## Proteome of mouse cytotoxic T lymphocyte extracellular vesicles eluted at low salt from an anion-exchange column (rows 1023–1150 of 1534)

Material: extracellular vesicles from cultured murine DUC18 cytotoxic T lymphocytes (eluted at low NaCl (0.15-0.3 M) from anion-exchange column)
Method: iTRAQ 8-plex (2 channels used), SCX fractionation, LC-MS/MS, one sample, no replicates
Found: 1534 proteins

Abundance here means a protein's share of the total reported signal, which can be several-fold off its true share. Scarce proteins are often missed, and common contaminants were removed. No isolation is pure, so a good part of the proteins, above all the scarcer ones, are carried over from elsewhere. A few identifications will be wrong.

{"gene name": "Sigirr", "accession": "Q9JLZ8", "name": "Single Ig IL-1-related receptor", "amount (ppm)": 39, "annotated in": "membrane"}
{"gene name": "Mapk3", "accession": "Q63844", "name": "Mitogen-activated protein kinase 3", "amount (ppm)": 39, "annotated in": "cytoplasm and nucleus"}
{"gene name": "Ccdc69", "accession": "Q3TCJ8", "name": "Coiled-coil domain-containing protein 69", "amount (ppm)": 39, "annotated in": "cytoplasm and cytoskeleton"}
{"gene name": "Fabp5", "accession": "Q05816", "name": "Fatty acid-binding protein 5", "amount (ppm)": 39, "annotated in": "cytoplasm and nucleus"}
{"gene name": "Snrpg", "accession": "P62309", "name": "Small nuclear ribonucleoprotein G", "amount (ppm)": 38, "annotated in": "cytoplasm and cytosol"}
{"gene name": "Ddah2", "accession": "Q99LD8", "name": "Putative hydrolase DDAH2", "amount (ppm)": 38, "annotated in": "cytoplasm and mitochondrion"}
{"gene name": "Psma4", "accession": "Q9R1P0", "name": "Proteasome subunit alpha type-4", "amount (ppm)": 38, "annotated in": "cytoplasm and nucleus"}
{"gene name": "Ubtf", "accession": "P25976", "name": "Nucleolar transcription factor 1", "amount (ppm)": 38, "annotated in": "nucleus and nucleolus"}
{"gene name": "Umps", "accession": "P13439", "name": "Uridine 5'-monophosphate synthase", "amount (ppm)": 38, "annotated in": ""}
{"gene name": "Hras", "accession": "Q61411", "name": "GTPase HRas", "amount (ppm)": 38, "annotated in": "cell membrane and Golgi"}
{"gene name": "Psmb1", "accession": "O09061", "name": "Proteasome subunit beta type-1", "amount (ppm)": 38, "annotated in": "cytoplasm and nucleus"}
{"gene name": "Rps27l", "accession": "Q6ZWY3", "name": "Small ribosomal subunit protein eS27-like", "amount (ppm)": 38, "annotated in": ""}
{"gene name": "Psmb2", "accession": "Q9R1P3", "name": "Proteasome subunit beta type-2", "amount (ppm)": 38, "annotated in": "cytoplasm and nucleus"}
{"gene name": "Srgap3", "accession": "Q812A2", "name": "SLIT-ROBO Rho GTPase-activating protein 3", "amount (ppm)": 38, "annotated in": ""}
{"gene name": "Ifngr1", "accession": "P15261", "name": "Interferon gamma receptor 1", "amount (ppm)": 38, "annotated in": "cell membrane"}
{"gene name": "Chd4", "accession": "Q6PDQ2", "name": "Chromodomain-helicase-DNA-binding protein 4", "amount (ppm)": 38, "annotated in": "nucleus and cytoplasm"}
{"gene name": "Myl12b", "accession": "Q3THE2", "name": "Myosin regulatory light chain 12B", "amount (ppm)": 38, "annotated in": ""}
{"gene name": "Cklf", "accession": "Q9DAS1", "name": "Chemokine-like factor", "amount (ppm)": 37, "annotated in": "membrane"}
{"gene name": "Dennd2d", "accession": "Q91VV4", "name": "DENN domain-containing protein 2D", "amount (ppm)": 37, "annotated in": "cytoplasm"}
{"gene name": "Napa", "accession": "Q9DB05", "name": "Alpha-soluble NSF attachment protein", "amount (ppm)": 37, "annotated in": "cell membrane"}
{"gene name": "Cc2d1b", "accession": "Q8BRN9", "name": "Coiled-coil and C2 domain-containing protein 1B", "amount (ppm)": 37, "annotated in": "nucleus"}
{"gene name": "Man2a1", "accession": "P27046", "name": "Alpha-mannosidase 2", "amount (ppm)": 37, "annotated in": "Golgi"}
{"gene name": "Aldob", "accession": "Q91Y97", "name": "Fructose-bisphosphate aldolase B", "amount (ppm)": 37, "annotated in": "cytoplasm and cytosol"}
{"gene name": "Gng11", "accession": "P61953", "name": "Guanine nucleotide-binding protein G(I)/G(S)/G(O) subunit gamma-11", "amount (ppm)": 37, "annotated in": "cell membrane"}
{"gene name": "Gprin3", "accession": "Q8BWS5", "name": "G protein-regulated inducer of neurite outgrowth 3", "amount (ppm)": 37, "annotated in": ""}
{"gene name": "Esd", "accession": "Q9R0P3", "name": "S-formylglutathione hydrolase", "amount (ppm)": 37, "annotated in": "cytoplasm and cytoplasmic vesicle"}
{"gene name": "Trappc3", "accession": "O55013", "name": "Trafficking protein particle complex subunit 3", "amount (ppm)": 37, "annotated in": "Golgi and endoplasmic reticulum"}
{"gene name": "Csrp1", "accession": "P97315", "name": "Cysteine and glycine-rich protein 1", "amount (ppm)": 37, "annotated in": "nucleus"}
{"gene name": "Ptprf", "accession": "A2A8L5", "name": "Receptor-type tyrosine-protein phosphatase F", "amount (ppm)": 37, "annotated in": "membrane"}
{"gene name": "Gbp3", "accession": "Q61107", "name": "Guanylate-binding protein 3", "amount (ppm)": 36, "annotated in": "cytoplasm and perinuclear region"}
{"gene name": "Hprt1", "accession": "P00493", "name": "Hypoxanthine-guanine phosphoribosyltransferase", "amount (ppm)": 36, "annotated in": "cytoplasm"}
{"gene name": "Sh3glb1", "accession": "Q9JK48", "name": "Endophilin-B1", "amount (ppm)": 36, "annotated in": "cytoplasm and Golgi"}
{"gene name": "Eif2s2", "accession": "Q99L45", "name": "Eukaryotic translation initiation factor 2 subunit 2", "amount (ppm)": 36, "annotated in": "cytoplasm and cytosol"}
{"gene name": "Sec23b", "accession": "Q9D662", "name": "Protein transport protein Sec23B", "amount (ppm)": 36, "annotated in": "cytoplasmic vesicle and copii-coated vesicle membrane"}
{"gene name": "Afm", "accession": "O89020", "name": "Afamin", "amount (ppm)": 36, "annotated in": "secreted"}
{"gene name": "Acot7", "accession": "Q91V12", "name": "Cytosolic acyl coenzyme A thioester hydrolase", "amount (ppm)": 36, "annotated in": "cytoplasm and cytosol"}
{"gene name": "Cd74", "accession": "P04441", "name": "H-2 class II histocompatibility antigen gamma chain", "amount (ppm)": 36, "annotated in": "late endosome and lysosome"}
{"gene name": "P01882", "accession": "P01882", "name": "Ig delta chain C region membrane-bound form", "amount (ppm)": 35, "annotated in": "cell membrane"}
{"gene name": "Rfc4", "accession": "Q99J62", "name": "Replication factor C subunit 4", "amount (ppm)": 35, "annotated in": "nucleus"}
{"gene name": "Tanc1", "accession": "Q0VGY8", "name": "Protein TANC1", "amount (ppm)": 35, "annotated in": "postsynaptic density"}
{"gene name": "Grap", "accession": "Q9CX99", "name": "GRB2-related adapter protein", "amount (ppm)": 35, "annotated in": "membrane and synapse"}
{"gene name": "Rasgrp2", "accession": "Q9QUG9", "name": "RAS guanyl-releasing protein 2", "amount (ppm)": 35, "annotated in": "cytoplasm and cytosol"}
{"gene name": "Sqstm1", "accession": "Q64337", "name": "Sequestosome-1", "amount (ppm)": 35, "annotated in": "cytoplasmic vesicle and autophagosome"}
{"gene name": "Ilf3", "accession": "Q9Z1X4", "name": "Interleukin enhancer-binding factor 3", "amount (ppm)": 35, "annotated in": "nucleus and nucleolus"}
{"gene name": "Lrch4", "accession": "Q921G6", "name": "Leucine-rich repeat and calponin homology domain-containing protein 4", "amount (ppm)": 35, "annotated in": "cell membrane"}
{"gene name": "Mat1a", "accession": "Q91X83", "name": "S-adenosylmethionine synthase isoform type-1", "amount (ppm)": 35, "annotated in": ""}
{"gene name": "Edf1", "accession": "Q9JMG1", "name": "Endothelial differentiation-related factor 1", "amount (ppm)": 35, "annotated in": "cytoplasm and nucleus"}
{"gene name": "Gipc1", "accession": "Q9Z0G0", "name": "PDZ domain-containing protein GIPC1", "amount (ppm)": 35, "annotated in": "cytoplasm and membrane"}
{"gene name": "Dtx2", "accession": "Q8R3P2", "name": "Probable E3 ubiquitin-protein ligase DTX2", "amount (ppm)": 35, "annotated in": "cytoplasm and nucleus"}
{"gene name": "Skap1", "accession": "Q3UUV5", "name": "Src kinase-associated phosphoprotein 1", "amount (ppm)": 35, "annotated in": "cytoplasm and nucleus"}
{"gene name": "Arf4", "accession": "P61750", "name": "ADP-ribosylation factor 4", "amount (ppm)": 35, "annotated in": "Golgi and membrane"}
{"gene name": "Eif5", "accession": "P59325", "name": "Eukaryotic translation initiation factor 5", "amount (ppm)": 35, "annotated in": "cytoplasm"}
{"gene name": "Pgls", "accession": "Q9CQ60", "name": "6-phosphogluconolactonase", "amount (ppm)": 34, "annotated in": "cytoplasm"}
{"gene name": "Tax1bp1", "accession": "Q3UKC1", "name": "Tax1-binding protein 1 homolog", "amount (ppm)": 34, "annotated in": "cytoplasm and mitochondrion"}
{"gene name": "Lcp2", "accession": "Q60787", "name": "Lymphocyte cytosolic protein 2", "amount (ppm)": 34, "annotated in": "cytoplasm"}
{"gene name": "Exoc4", "accession": "O35382", "name": "Exocyst complex component 4", "amount (ppm)": 34, "annotated in": "midbody and midbody ring"}
{"gene name": "Tnpo1", "accession": "Q8BFY9", "name": "Transportin-1", "amount (ppm)": 34, "annotated in": "cytoplasm and nucleus"}
{"gene name": "Kcnab2", "accession": "P62482", "name": "Voltage-gated potassium channel subunit beta-2", "amount (ppm)": 34, "annotated in": "cytoplasm and membrane"}
{"gene name": "Ankrd44", "accession": "B2RXR6", "name": "Serine/threonine-protein phosphatase 6 regulatory ankyrin repeat subunit B", "amount (ppm)": 34, "annotated in": ""}
{"gene name": "Arrb2", "accession": "Q91YI4", "name": "Beta-arrestin-2", "amount (ppm)": 34, "annotated in": "cytoplasm and nucleus"}
{"gene name": "Srp68", "accession": "Q8BMA6", "name": "Signal recognition particle subunit SRP68", "amount (ppm)": 33, "annotated in": "cytoplasm and nucleus"}
{"gene name": "Sumo2", "accession": "P61957", "name": "Small ubiquitin-related modifier 2", "amount (ppm)": 33, "annotated in": "nucleus and pml body"}
{"gene name": "Il16", "accession": "O54824", "name": "Pro-interleukin-16", "amount (ppm)": 33, "annotated in": "secreted and cytoplasm"}
{"gene name": "Psme1", "accession": "P97371", "name": "Proteasome activator complex subunit 1", "amount (ppm)": 33, "annotated in": ""}
{"gene name": "Matr3", "accession": "Q8K310", "name": "Matrin-3", "amount (ppm)": 33, "annotated in": "nucleus"}
{"gene name": "Chordc1", "accession": "Q9D1P4", "name": "Cysteine and histidine-rich domain-containing protein 1", "amount (ppm)": 33, "annotated in": ""}
{"gene name": "Tufm", "accession": "Q8BFR5", "name": "Elongation factor Tu, mitochondrial", "amount (ppm)": 33, "annotated in": "mitochondrion"}
{"gene name": "Zdhhc8", "accession": "Q5Y5T5", "name": "Palmitoyltransferase ZDHHC8", "amount (ppm)": 33, "annotated in": "Golgi and mitochondrion"}
{"gene name": "Ppp1cc", "accession": "P63087", "name": "Serine/threonine-protein phosphatase PP1-gamma catalytic subunit", "amount (ppm)": 33, "annotated in": "cytoplasm and nucleus"}
{"gene name": "Myoc", "accession": "O70624", "name": "Myocilin", "amount (ppm)": 33, "annotated in": "secreted and Golgi"}
{"gene name": "Tmed10", "accession": "Q9D1D4", "name": "Transmembrane emp24 domain-containing protein 10", "amount (ppm)": 33, "annotated in": "endoplasmic reticulum and Golgi"}
{"gene name": "Ddx46", "accession": "Q569Z5", "name": "Probable ATP-dependent RNA helicase DDX46", "amount (ppm)": 32, "annotated in": "nucleus and cajal body"}
{"gene name": "Col6a2", "accession": "Q02788", "name": "Collagen alpha-2(VI) chain", "amount (ppm)": 32, "annotated in": "secreted and extracellular space"}
{"gene name": "Slc4a7", "accession": "Q8BTY2", "name": "Sodium bicarbonate cotransporter 3", "amount (ppm)": 32, "annotated in": "basolateral cell membrane and apical cell membrane"}
{"gene name": "Dnajb1", "accession": "Q9QYJ3", "name": "DnaJ homolog subfamily B member 1", "amount (ppm)": 32, "annotated in": "cytoplasm and nucleus"}
{"gene name": "Notch3", "accession": "Q61982", "name": "Neurogenic locus notch homolog protein 3", "amount (ppm)": 32, "annotated in": "cell membrane and nucleus"}
{"gene name": "Snap29", "accession": "Q9ERB0", "name": "Synaptosomal-associated protein 29", "amount (ppm)": 32, "annotated in": "cytoplasm and Golgi"}
{"gene name": "Add1", "accession": "Q9QYC0", "name": "Alpha-adducin", "amount (ppm)": 32, "annotated in": "cytoplasm and cytoskeleton"}
{"gene name": "Cks2", "accession": "P56390", "name": "Cyclin-dependent kinases regulatory subunit 2", "amount (ppm)": 32, "annotated in": ""}
{"gene name": "Dhx29", "accession": "Q6PGC1", "name": "ATP-dependent RNA helicase DHX29", "amount (ppm)": 32, "annotated in": "cytoplasm"}
{"gene name": "Cherp", "accession": "Q8CGZ0", "name": "Calcium homeostasis endoplasmic reticulum protein", "amount (ppm)": 32, "annotated in": "cytoplasm and perinuclear region"}
{"gene name": "Gng10", "accession": "Q9CXP8", "name": "Guanine nucleotide-binding protein G(I)/G(S)/G(O) subunit gamma-10", "amount (ppm)": 32, "annotated in": "cell membrane"}
{"gene name": "Utp4", "accession": "Q8R2N2", "name": "U3 small nucleolar RNA-associated protein 4 homolog", "amount (ppm)": 32, "annotated in": "nucleus and nucleolus"}
{"gene name": "Aqr", "accession": "Q8CFQ3", "name": "RNA helicase aquarius", "amount (ppm)": 32, "annotated in": "nucleus and nucleoplasm"}
{"gene name": "Xpo1", "accession": "Q6P5F9", "name": "Exportin-1", "amount (ppm)": 32, "annotated in": "cytoplasm and nucleus"}
{"gene name": "Arhgef2", "accession": "Q60875", "name": "Rho guanine nucleotide exchange factor 2", "amount (ppm)": 32, "annotated in": "cytoplasm and cytoskeleton"}
{"gene name": "Cbr1", "accession": "P48758", "name": "Carbonyl reductase [NADPH] 1", "amount (ppm)": 31, "annotated in": "cytoplasm"}
{"gene name": "Supt16h", "accession": "Q920B9", "name": "FACT complex subunit SPT16", "amount (ppm)": 31, "annotated in": "nucleus and chromosome"}
{"gene name": "Iigp1", "accession": "Q9QZ85", "name": "Interferon-inducible GTPase 1", "amount (ppm)": 31, "annotated in": "cytoplasm and nucleus"}
{"gene name": "U2af2", "accession": "P26369", "name": "Splicing factor U2AF 65 kDa subunit", "amount (ppm)": 31, "annotated in": "nucleus"}
{"gene name": "Ago2", "accession": "Q8CJG0", "name": "Protein argonaute-2", "amount (ppm)": 31, "annotated in": "cytoplasm and p-body"}
{"gene name": "Ehd2", "accession": "Q8BH64", "name": "EH domain-containing protein 2", "amount (ppm)": 31, "annotated in": "cell membrane and membrane"}
{"gene name": "Ctnnbl1", "accession": "Q9CWL8", "name": "Beta-catenin-like protein 1", "amount (ppm)": 31, "annotated in": "nucleus"}
{"gene name": "Tpp2", "accession": "Q64514", "name": "Tripeptidyl-peptidase 2", "amount (ppm)": 30, "annotated in": "cytoplasm and nucleus"}
{"gene name": "Bin1", "accession": "O08539", "name": "Myc box-dependent-interacting protein 1", "amount (ppm)": 30, "annotated in": "nucleus and cytoplasm"}
{"gene name": "Khdrbs1", "accession": "Q60749", "name": "KH domain-containing, RNA-binding, signal transduction-associated protein 1", "amount (ppm)": 30, "annotated in": "nucleus and cytoplasm"}
{"gene name": "Cops4", "accession": "O88544", "name": "COP9 signalosome complex subunit 4", "amount (ppm)": 30, "annotated in": "cytoplasm and nucleus"}
{"gene name": "Skic8", "accession": "Q9ERF3", "name": "Superkiller complex protein 8", "amount (ppm)": 30, "annotated in": "nucleus and cytoplasm"}
{"gene name": "Prdx5", "accession": "P99029", "name": "Peroxiredoxin-5, mitochondrial", "amount (ppm)": 30, "annotated in": "mitochondrion and cytoplasm"}
{"gene name": "Gsta1", "accession": "P13745", "name": "Glutathione S-transferase A1", "amount (ppm)": 30, "annotated in": ""}
{"gene name": "Cbfb", "accession": "Q08024", "name": "Core-binding factor subunit beta", "amount (ppm)": 30, "annotated in": "nucleus"}
{"gene name": "Ssrp1", "accession": "Q08943", "name": "FACT complex subunit SSRP1", "amount (ppm)": 30, "annotated in": "nucleus and chromosome"}
{"gene name": "Bcat1", "accession": "P24288", "name": "Branched-chain-amino-acid aminotransferase, cytosolic", "amount (ppm)": 30, "annotated in": "cytoplasm"}
{"gene name": "Rpl36", "accession": "P47964", "name": "Large ribosomal subunit protein eL36", "amount (ppm)": 29, "annotated in": "cytoplasm and cytosol"}
{"gene name": "Hspe1", "accession": "Q64433", "name": "10 kDa heat shock protein, mitochondrial", "amount (ppm)": 29, "annotated in": "mitochondrion"}
{"gene name": "Col12a1", "accession": "Q60847", "name": "Collagen alpha-1(XII) chain", "amount (ppm)": 29, "annotated in": "secreted and extracellular space"}
{"gene name": "Actn1", "accession": "Q7TPR4", "name": "Alpha-actinin-1", "amount (ppm)": 29, "annotated in": "cytoplasm and cytoskeleton"}
{"gene name": "Arhgap18", "accession": "Q8K0Q5", "name": "Rho GTPase-activating protein 18", "amount (ppm)": 29, "annotated in": "cytoplasm"}
{"gene name": "Ddx56", "accession": "Q9D0R4", "name": "Probable ATP-dependent RNA helicase DDX56", "amount (ppm)": 29, "annotated in": "nucleus and nucleolus"}
{"gene name": "Eif3j2", "accession": "Q66JS6", "name": "Eukaryotic translation initiation factor 3 subunit J-B", "amount (ppm)": 29, "annotated in": "cytoplasm"}
{"gene name": "Dazap1", "accession": "Q9JII5", "name": "DAZ-associated protein 1", "amount (ppm)": 29, "annotated in": "cytoplasm and nucleus"}
{"gene name": "Ipo7", "accession": "Q9EPL8", "name": "Importin-7", "amount (ppm)": 29, "annotated in": "cytoplasm and nucleus"}
{"gene name": "Ppp6c", "accession": "Q9CQR6", "name": "Serine/threonine-protein phosphatase 6 catalytic subunit", "amount (ppm)": 29, "annotated in": "mitochondrion and cytoplasm"}
{"gene name": "Usp14", "accession": "Q9JMA1", "name": "Ubiquitin carboxyl-terminal hydrolase 14", "amount (ppm)": 29, "annotated in": "cytoplasm and cell membrane"}
{"gene name": "Exoc8", "accession": "Q6PGF7", "name": "Exocyst complex component 8", "amount (ppm)": 29, "annotated in": "cytoplasm and perinuclear region"}
{"gene name": "Myo9b", "accession": "Q9QY06", "name": "Unconventional myosin-IXb", "amount (ppm)": 29, "annotated in": "cytoplasm and cell cortex"}
{"gene name": "Eif4b", "accession": "Q8BGD9", "name": "Eukaryotic translation initiation factor 4B", "amount (ppm)": 29, "annotated in": ""}
{"gene name": "Mtrex", "accession": "Q9CZU3", "name": "Exosome RNA helicase MTR4", "amount (ppm)": 29, "annotated in": "nucleus and nucleoplasm"}
{"gene name": "Bin2", "accession": "D3Z6Q9", "name": "Bridging integrator 2", "amount (ppm)": 29, "annotated in": "cytoplasm and cell projection"}
{"gene name": "Evi2b", "accession": "Q8VD58", "name": "Protein EVI2B", "amount (ppm)": 29, "annotated in": "membrane"}
{"gene name": "Ubxn1", "accession": "Q922Y1", "name": "UBX domain-containing protein 1", "amount (ppm)": 29, "annotated in": "cytoplasm"}
{"gene name": "Polr2a", "accession": "P08775", "name": "DNA-directed RNA polymerase II subunit RPB1", "amount (ppm)": 28, "annotated in": "nucleus and cytoplasm"}
{"gene name": "Cops2", "accession": "P61202", "name": "COP9 signalosome complex subunit 2", "amount (ppm)": 28, "annotated in": "cytoplasm and nucleus"}
{"gene name": "Unc45a", "accession": "Q99KD5", "name": "Protein unc-45 homolog A", "amount (ppm)": 28, "annotated in": "cytoplasm and perinuclear region"}
{"gene name": "Slco4a1", "accession": "Q8K078", "name": "Solute carrier organic anion transporter family member 4A1", "amount (ppm)": 28, "annotated in": "cell membrane"}
{"gene name": "Aimp1", "accession": "P31230", "name": "Aminoacyl tRNA synthase complex-interacting multifunctional protein 1", "amount (ppm)": 28, "annotated in": "nucleus and cytoplasm"}
{"gene name": "Elp1", "accession": "Q7TT37", "name": "Elongator complex protein 1", "amount (ppm)": 28, "annotated in": "cytoplasm and nucleus"}
{"gene name": "Ripor2", "accession": "Q80U16", "name": "Rho family-interacting cell polarization regulator 2", "amount (ppm)": 28, "annotated in": "cytoplasm and cytoskeleton"}